Title: TGGT1_253290 – valyl-tRNA synthetase, Toxoplasma gondii

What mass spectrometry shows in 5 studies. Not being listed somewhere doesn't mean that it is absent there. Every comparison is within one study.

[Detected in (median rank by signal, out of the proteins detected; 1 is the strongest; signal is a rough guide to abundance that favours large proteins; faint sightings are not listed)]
  tachyzoites | no. 180 of 4400 (3 studies, 130 to 240)
  cultured cells | no. 230 of 2600 (1 study)

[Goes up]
  Toxoplasma gondii infection vs uninfected, in cultured human cells: quantified only in infected (n=6)